Ileal versus duodenal contents in healthy adult dogs

Contents of the ileum were compared with those of the duodenum in the same healthy adult dogs, collected after euthanasia for an unrelated study and analysed by GC-TOF mass spectrometry. Between these two sites food is progressively digested and absorbed while bacterial numbers increase.

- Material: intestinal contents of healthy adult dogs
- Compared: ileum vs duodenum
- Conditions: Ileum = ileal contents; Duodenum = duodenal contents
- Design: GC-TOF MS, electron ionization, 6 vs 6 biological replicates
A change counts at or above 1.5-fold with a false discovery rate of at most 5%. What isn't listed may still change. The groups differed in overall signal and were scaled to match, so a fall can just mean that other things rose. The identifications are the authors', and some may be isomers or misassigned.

Of 196 compounds compared, 19 were higher and 29 lower in “Ileum” than in “Duodenum”.

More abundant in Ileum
name	fold_change
Nicotinic acid	15×
Putrescine	15×
4-Hydroxyphenylacetic acid	10×
2-Hydroxyhexanoic acid	8.7×
2-Oxoglutaric acid	8×
2,8-Dihydroxyquinoline	7.6×
3-Phenyllactic acid	6.5×
Pyruvic acid	6.2×
Citric acid	5.8×
Guanine	5.5×
Galactinol	5.3×
Glucoheptulose	5.1×
5-Aminovaleric acid	4×
Digalacturonic acid	3.6×
beta-Sitosterol	3.5×
Hexitol	3.5×
N-Methylalanine	3.3×
Heptadecanoic acid	3×
3,6-Anhydrogalactose	2.9×

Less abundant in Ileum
molecule	fold_change
Cytidine	18×
Nicotinamide	12×
2,5-Dihydroxypyrazine	7.9×
Cytosine	6.6×
Fructose	5.7×
Ribitol	5.6×
Cysteine	5.5×
Inosine	5.5×
Glycerol 3-phosphate	4.6×
Serine	4.6×
Asparagine	4.5×
Urea	4.4×
Ribose	4×
Creatinine	3.7×
Cystine	3.7×
Malic acid	3.6×
Xylitol	3.5×
Phosphoethanolamine	3.2×
Dihydroxyacetone	3.2×
Glycerol 2-phosphate	3×
N-Acetylhexosamine	3×
Ala-Ala	2.9×
Gluconic acid	2.7×
Ethanolamine	2.7×
Aminomalonic acid	2.5×
Homocystine	2.5×
Phenylethylamine	2.4×
Lactose	2.2×
Phosphate	2×

Nucleosides such as cytidine and inosine, the base cytosine, and nicotinamide, serine and asparagine are lower in the ileum, in keeping with absorption in the upper small intestine. Higher nicotinic acid, putrescine and 4-hydroxyphenylacetic acid point to growing bacterial activity, and pyruvic, citric and 2-oxoglutaric acids are also higher in the ileum.